ZMO1522 – TonB-dependent receptor, Zymomonas mobilis

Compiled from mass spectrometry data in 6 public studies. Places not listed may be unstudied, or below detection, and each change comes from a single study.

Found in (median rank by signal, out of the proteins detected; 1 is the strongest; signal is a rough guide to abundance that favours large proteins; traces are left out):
- cultured cells | no. 360 of 1500 (6 studies, 29 to 1000)

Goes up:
- Zymomonas mobilis ZM4 cultures in minimal glucose medium; oxygen exposure for 120 min vs anaerobic time zero: 1.7-fold (n=3)
- cell pellets of Zymomonas mobilis ZM4 expressing Caulobacter crescentus glycosyl hydrolase GH3; cellobiose-adapted growth vs glucose growth: 3.6-fold (n=3)
- Zymomonas mobilis ZM4 cells grown in minimal medium with glucose vs Zymomonas mobilis ZM4 cells grown in rich medium with glucose; minimal vs rich medium, anaerobic, growth phase: 8.4-fold (n=3)
- Zymomonas mobilis ZM4 cells grown in minimal medium with glucose vs Zymomonas mobilis ZM4 cells grown in rich medium with glucose; minimal vs rich medium, anaerobic, stationary phase: 11-fold (n=3)
- Zymomonas mobilis ZM4 cultures grown anaerobically; 0.3 M ethanol vs untreated minimal medium: 2.2-fold (n=3)
- Zymomonas mobilis ZM4 cultures grown anaerobically; 0.6 M ethanol vs untreated minimal medium: 1.9-fold (n=3)
- Zymomonas mobilis ZM4 cultures grown anaerobically; 0.8 M ethanol vs untreated minimal medium: 1.6-fold (n=3)

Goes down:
- xylose-utilizing Zymomonas mobilis 2032 cells fermenting synthetic hydrolysate; lignocellulose-derived inhibitors vs none, mid-glucose phase: 2.8-fold (n=3)
- xylose-utilizing Zymomonas mobilis 2032 cells fermenting synthetic hydrolysate; lignocellulose-derived inhibitors vs none, early-xylose phase: 3.5-fold (n=3)
- xylose-utilizing Zymomonas mobilis 2032 cells fermenting synthetic hydrolysate; lignocellulose-derived inhibitors vs none, late-xylose phase: 4.4-fold (n=3)
- Zymomonas mobilis ZM4 cells grown in rich medium with glucose; aerobic vs anaerobic growth, rich medium, growth phase: 2-fold (n=3)
- Zymomonas mobilis ZM4 cells grown in rich medium with glucose; aerobic vs anaerobic growth, rich medium, stationary phase: 2.3-fold (n=3)
- anaerobic minimal-medium cultures of Zymomonas mobilis ZM4 grown on glucose; 6 h vs first sample during ammonium-limited shift to N2 fixation: 2.2-fold (n=3)
- Zymomonas mobilis ZM4 cultures grown anaerobically; 50% hydrolysate vs minimal medium: 8.6-fold (n=3)
- Zymomonas mobilis ZM4 cultures grown anaerobically; 100% hydrolysate vs minimal medium: 150-fold (n=3)
- Zymomonas mobilis ZM4 cultures grown anaerobically; 0.15 M isobutanol vs untreated minimal medium: 3.5-fold (n=4)